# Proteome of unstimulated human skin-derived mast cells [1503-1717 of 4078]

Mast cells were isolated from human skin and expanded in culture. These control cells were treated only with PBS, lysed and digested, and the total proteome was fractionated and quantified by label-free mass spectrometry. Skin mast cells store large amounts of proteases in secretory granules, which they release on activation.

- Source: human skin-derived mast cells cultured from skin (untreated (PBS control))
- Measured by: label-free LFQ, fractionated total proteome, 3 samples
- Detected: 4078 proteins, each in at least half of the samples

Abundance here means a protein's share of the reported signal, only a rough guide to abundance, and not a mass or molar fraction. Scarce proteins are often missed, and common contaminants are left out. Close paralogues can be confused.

gene name,description,share (ppm),found in
ADSL,Adenylosuccinate lyase,59,3/3
ANKFY1,Rabankyrin-5,59,3/3
GALE,UDP-glucose 4-epimerase,59,3/3
SKIC3,Superkiller complex protein 3,59,3/3
RAB35,Ras-related protein Rab-35,59,3/3
FKBP5,Peptidyl-prolyl cis-trans isomerase FKBP5,58,3/3
RTF1,RNA polymerase-associated protein RTF1 homolog,58,3/3
PGLS,6-phosphogluconolactonase,58,3/3
SEC16A,Protein transport protein Sec16A,58,3/3
MSRA,Mitochondrial peptide methionine sulfoxide reductase,58,3/3
COX6B1,Cytochrome c oxidase subunit 6B1,58,3/3
TXNL4A,Thioredoxin-like protein 4A,58,3/3
ARHGEF2,Rho guanine nucleotide exchange factor 2,58,3/3
TRAF1,TNF receptor-associated factor 1,58,3/3
CCDC47,PAT complex subunit CCDC47,58,3/3
EIF5,Eukaryotic translation initiation factor 5,58,3/3
LAMTOR2,Ragulator complex protein LAMTOR2,58,3/3
PCYT1A,Choline-phosphate cytidylyltransferase A,58,3/3
UCHL5,Ubiquitin carboxyl-terminal hydrolase isozyme L5,58,3/3
CDK3,Cyclin-dependent kinase 3,58,3/3
DYNC1I2,Cytoplasmic dynein 1 intermediate chain 2,57,3/3
DDX21,Nucleolar RNA helicase 2,57,3/3
UAP1L1,UDP-N-acetylhexosamine pyrophosphorylase-like protein 1,57,3/3
PPM1A,Protein phosphatase 1A,57,3/3
POGLUT1,Protein O-glucosyltransferase 1,57,3/3
PCCB,"Propionyl-CoA carboxylase beta chain, mitochondrial",57,3/3
PELO,Protein pelota homolog,57,3/3
SF3B4,Splicing factor 3B subunit 4,57,3/3
PPP1R9B,Neurabin-2,57,3/3
FMNL1,Formin-like protein 1,57,3/3
MYO1F,Unconventional myosin-If,57,3/3
NUDT5,ADP-sugar pyrophosphatase,57,3/3
CLASP1,CLIP-associating protein 1,57,3/3
PARVB,Beta-parvin,57,3/3
UBTF,Nucleolar transcription factor 1,56,3/3
TMX3,Protein disulfide-isomerase TMX3,56,3/3
ASMTL,Probable bifunctional dTTP/UTP pyrophosphatase/methyltransferase protein,56,3/3
ARSA,Arylsulfatase A,56,3/3
IDH3B,"Isocitrate dehydrogenase [NAD] subunit beta, mitochondrial",56,3/3
ITGA3,Integrin alpha-3,56,3/3
NAE1,NEDD8-activating enzyme E1 regulatory subunit,56,3/3
ELMO2,Engulfment and cell motility protein 2,56,3/3
MKI67,Proliferation marker protein Ki-67,56,3/3
PURA,Transcriptional activator protein Pur-alpha,56,3/3
ADD3,Gamma-adducin,56,3/3
NCK1,SH2/SH3 adapter protein NCK1,56,3/3
PTMS,Parathymosin,56,3/3
ARF5,ADP-ribosylation factor 5,56,3/3
NDUFA4,Cytochrome c oxidase subunit NDUFA4,55,3/3
LZIC,Protein LZIC,55,3/3
HCFC1,Host cell factor 1,55,3/3
MPP1,55 kDa erythrocyte membrane protein,55,3/3
CNOT1,CCR4-NOT transcription complex subunit 1,55,3/3
GMPPA,Mannose-1-phosphate guanylyltransferase regulatory subunit alpha,55,3/3
PARN,Poly(A)-specific ribonuclease PARN,55,3/3
TXNL1,Thioredoxin-like protein 1,55,3/3
NFATC3,"Nuclear factor of activated T-cells, cytoplasmic 3",54,3/3
ESYT2,Extended synaptotagmin-2,54,3/3
PRRC1,Protein PRRC1,54,3/3
SNRPD1,Small nuclear ribonucleoprotein Sm D1,54,3/3
YLPM1,YLP motif-containing protein 1,54,3/3
UBE2D3/UBE2D2,Ubiquitin-conjugating enzyme E2 D3,54,3/3
RFTN1,Raftlin,54,3/3
HSPA2,Heat shock-related 70 kDa protein 2,54,3/3
NF2,Merlin,54,3/3
PRPF40A,Pre-mRNA-processing factor 40 homolog A,54,3/3
NIPSNAP2,Protein NipSnap homolog 2,54,3/3
GMPPB,Mannose-1-phosphate guanylyltransferase catalytic subunit beta,54,3/3
U2AF2,Splicing factor U2AF 65 kDa subunit,54,3/3
DNAJA2,DnaJ homolog subfamily A member 2,54,3/3
OTULIN,Ubiquitin thioesterase otulin,54,3/3
ARHGAP30,Rho GTPase-activating protein 30,54,3/3
TIAL1,Nucleolysin TIAR,54,3/3
PVALB,Parvalbumin alpha,54,3/3
LAMTOR3,Ragulator complex protein LAMTOR3,54,3/3
BIN2,Bridging integrator 2,54,3/3
NQO2,Ribosyldihydronicotinamide dehydrogenase [quinone],53,3/3
RSRC2,Arginine/serine-rich coiled-coil protein 2,53,3/3
ENSA,Alpha-endosulfine,53,3/3
RPRD1B,Regulation of nuclear pre-mRNA domain-containing protein 1B,53,3/3
COPS6,COP9 signalosome complex subunit 6,53,3/3
TBC1D5,TBC1 domain family member 5,53,3/3
UCHL3,Ubiquitin carboxyl-terminal hydrolase isozyme L3,53,3/3
UBQLN1,Ubiquilin-1,53,3/3
NOMO1/NOMO2/NOMO3,BOS complex subunit NOMO1,53,3/3
CSNK2A1/CSNK2A3,Casein kinase II subunit alpha,53,3/3
GET3,ATPase GET3,53,3/3
CYB5R1,NADH-cytochrome b5 reductase 1,53,3/3
FUNDC2,FUN14 domain-containing protein 2,53,3/3
ACSS1,"Acetyl-coenzyme A synthetase 2-like, mitochondrial",52,3/3
GALC,Galactocerebrosidase,52,3/3
RAB27A,Ras-related protein Rab-27A,52,3/3
NAP1L1,Nucleosome assembly protein 1-like 1,52,3/3
LAMTOR4,Ragulator complex protein LAMTOR4,52,3/3
TSPO,Translocator protein,52,3/3
EXOC2,Exocyst complex component 2,52,3/3
SSRP1,FACT complex subunit SSRP1,52,3/3
NDUFA13,NADH dehydrogenase [ubiquinone] 1 alpha subcomplex subunit 13,52,3/3
HIKESHI,Protein Hikeshi,52,3/3
EVL,Ena/VASP-like protein,51,3/3
PTRHD1,Putative peptidyl-tRNA hydrolase PTRHD1,51,3/3
MRPL12,Large ribosomal subunit protein bL12m,51,3/3
EPS15,Epidermal growth factor receptor substrate 15,51,3/3
LUZP1,Leucine zipper protein 1,51,3/3
TECR,Very-long-chain enoyl-CoA reductase,51,3/3
CDV3,Protein CDV3 homolog,51,3/3
ARHGAP15,Rho GTPase-activating protein 15,51,3/3
CYFIP2,Cytoplasmic FMR1-interacting protein 2,51,3/3
IKBKG,NF-kappa-B essential modulator,51,3/3
EMD,Emerin,51,3/3
L1CAM,Neural cell adhesion molecule L1,51,3/3
TXNDC12,Thioredoxin domain-containing protein 12,51,3/3
CYC1,"Cytochrome c1, heme protein, mitochondrial",51,3/3
FES,Tyrosine-protein kinase Fes/Fps,50,3/3
PRDX4,Peroxiredoxin-4,50,3/3
RFX5,DNA-binding protein RFX5,50,3/3
VPS13A,Intermembrane lipid transfer protein VPS13A,50,3/3
NAA10/NAA11,N-alpha-acetyltransferase 10,50,3/3
NAA15,"N-alpha-acetyltransferase 15, NatA auxiliary subunit",50,3/3
DDX42,ATP-dependent RNA helicase DDX42,50,3/3
UBE3A,Ubiquitin-protein ligase E3A,50,3/3
NBAS,NBAS subunit of NRZ tethering complex,50,3/3
EPB41L2,Band 4.1-like protein 2,50,3/3
AKAP5,A-kinase anchor protein 5,50,3/3
PPP2R2A,Serine/threonine-protein phosphatase 2A 55 kDa regulatory subunit B alpha isoform,50,3/3
MTREX,Exosome RNA helicase MTR4,50,3/3
XRCC4,DNA repair protein XRCC4,50,3/3
RPS26P11/RPS26,Putative ribosomal protein eS26-like,50,3/3
CLIC4,Chloride intracellular channel protein 4,50,3/3
AKR7A2,Aflatoxin B1 aldehyde reductase member 2,50,3/3
RPS27,Small ribosomal subunit protein eS27,50,3/3
DNAJA1,DnaJ homolog subfamily A member 1,50,3/3
CEP170,Centrosomal protein of 170 kDa,50,2/3
IK,Protein Red,49,3/3
ALDH18A1,Delta-1-pyrroline-5-carboxylate synthase,49,3/3
PACS1,Phosphofurin acidic cluster sorting protein 1,49,3/3
LRRC47,Leucine-rich repeat-containing protein 47,49,3/3
DPP9,Dipeptidyl peptidase 9,49,3/3
CAPN2,Calpain-2 catalytic subunit,49,3/3
BSG,Basigin,49,3/3
CLIP2,CAP-Gly domain-containing linker protein 2,49,3/3
SEC61A1/SEC61A2,Protein transport protein Sec61 subunit alpha isoform 1,49,3/3
TTC1,Tetratricopeptide repeat protein 1,49,3/3
TTC38,Tetratricopeptide repeat protein 38,49,3/3
CTNNBL1,Beta-catenin-like protein 1,49,3/3
MAPK14,Mitogen-activated protein kinase 14,49,3/3
LIN54,Protein lin-54 homolog,49,3/3
DNASE2,Deoxyribonuclease-2-alpha,49,3/3
THEM6,Protein THEM6,49,3/3
DHRS1,Dehydrogenase/reductase SDR family member 1,48,3/3
BAZ1B,Tyrosine-protein kinase BAZ1B,48,3/3
TBC1D4,TBC1 domain family member 4,48,3/3
STAM,Signal transducing adapter molecule 1,48,3/3
ETHE1,"Persulfide dioxygenase ETHE1, mitochondrial",48,3/3
PPP2CA,Serine/threonine-protein phosphatase 2A catalytic subunit alpha isoform,48,3/3
PFAS,Phosphoribosylformylglycinamidine synthase,48,3/3
OSBPL9,Oxysterol-binding protein-related protein 9,48,3/3
MCM3,DNA replication licensing factor MCM3,48,3/3
UBA3,NEDD8-activating enzyme E1 catalytic subunit,48,3/3
TNFAIP8,Tumor necrosis factor alpha-induced protein 8,48,3/3
UFM1,Ubiquitin-fold modifier 1,48,3/3
DERA,Deoxyribose-phosphate aldolase,48,3/3
FLNC,Filamin-C,48,3/3
MARK2,Serine/threonine-protein kinase MARK2,48,3/3
CUL3,Cullin-3,48,3/3
CCDC88A,Girdin,48,3/3
MRPL24,Large ribosomal subunit protein uL24m,48,3/3
OSBPL3,Oxysterol-binding protein-related protein 3,48,3/3
RFC5,Replication factor C subunit 5,48,3/3
SMAP,Small acidic protein,48,3/3
REPS1,RalBP1-associated Eps domain-containing protein 1,47,3/3
RNASEH2A,Ribonuclease H2 subunit A,47,3/3
DDX18,ATP-dependent RNA helicase DDX18,47,3/3
MRPS35,Small ribosomal subunit protein mS35,47,3/3
PDLIM5,PDZ and LIM domain protein 5,47,3/3
RPLP1,Large ribosomal subunit protein P1,47,3/3
CTNNA1,Catenin alpha-1,47,3/3
PCM1,Pericentriolar material 1 protein,47,3/3
EIF1/EIF1B,Eukaryotic translation initiation factor 1,47,3/3
PARP4,Protein mono-ADP-ribosyltransferase PARP4,47,3/3
CROCC,Rootletin,47,3/3
PICALM,Phosphatidylinositol-binding clathrin assembly protein,47,3/3
ATP5MF,"ATP synthase F(0) complex subunit f, mitochondrial",47,3/3
RAB3GAP2,Rab3 GTPase-activating protein non-catalytic subunit,46,3/3
CDS2,Phosphatidate cytidylyltransferase 2,46,3/3
SLFN5,Schlafen family member 5,46,3/3
SCLY,Selenocysteine lyase,46,3/3
M6PR,Cation-dependent mannose-6-phosphate receptor,46,3/3
HEBP2,Heme-binding protein 2,46,3/3
CD38,ADP-ribosyl cyclase/cyclic ADP-ribose hydrolase 1,46,3/3
GRPEL1,"GrpE protein homolog 1, mitochondrial",46,3/3
MIA3,Transport and Golgi organization protein 1 homolog,46,3/3
TMEM214,Transmembrane protein 214,46,3/3
NFKB2,Nuclear factor NF-kappa-B p100 subunit,46,3/3
LAMP2,Lysosome-associated membrane glycoprotein 2,46,3/3
SRGAP2/SRGAP2B/SRGAP2C,SLIT-ROBO Rho GTPase-activating protein 2,46,3/3
EIF6,Eukaryotic translation initiation factor 6,46,3/3
MCM7,DNA replication licensing factor MCM7,46,3/3
RSL1D1,Ribosomal L1 domain-containing protein 1,46,3/3
PTPN7,Tyrosine-protein phosphatase non-receptor type 7,46,3/3
TMEM106B,Transmembrane protein 106B,46,3/3
CHTOP,Chromatin target of PRMT1 protein,46,3/3
RAC1,Ras-related C3 botulinum toxin substrate 1,46,3/3
RNMT,mRNA cap guanine-N(7) methyltransferase,46,3/3
DIABLO,Diablo IAP-binding mitochondrial protein,46,3/3
NUP214,Nuclear pore complex protein Nup214,45,3/3
EIF4B,Eukaryotic translation initiation factor 4B,45,3/3
RAB34,Ras-related protein Rab-34,45,3/3
CUL2,Cullin-2,45,3/3
TSFM,"Elongation factor Ts, mitochondrial",45,3/3
PLCB2,"1-phosphatidylinositol 4,5-bisphosphate phosphodiesterase beta-2",45,3/3
ACOT1/ACOT2,Acyl-coenzyme A thioesterase 1,45,3/3
EIF3F,Eukaryotic translation initiation factor 3 subunit F,45,3/3
SMARCB1,SWI/SNF-related matrix-associated actin-dependent regulator of chromatin subfamily B member 1,45,3/3
SEC23B,Protein transport protein Sec23B,45,3/3